## NADH dehydrogenase [ubiquinone] 1 alpha subcomplex subunit 10, mitochondrial (5577026), Aedes aegypti

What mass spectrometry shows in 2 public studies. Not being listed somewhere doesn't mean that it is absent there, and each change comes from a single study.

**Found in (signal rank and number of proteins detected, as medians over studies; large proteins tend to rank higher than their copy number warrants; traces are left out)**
* testis (Aedes aegypti with Wolbachia pipientis) | rank 280 of 2400 (1 study)
* adult female | rank 180 of 450 (1 study)
* larva | rank 380 of 860 (1 study)
* embryo (Aedes aegypti with Wolbachia pipientis) | rank 460 of 1000 (1 study)

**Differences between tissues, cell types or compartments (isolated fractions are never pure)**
* Aedes aegypti | early embryo vs testis | 2.1× lower (n=3)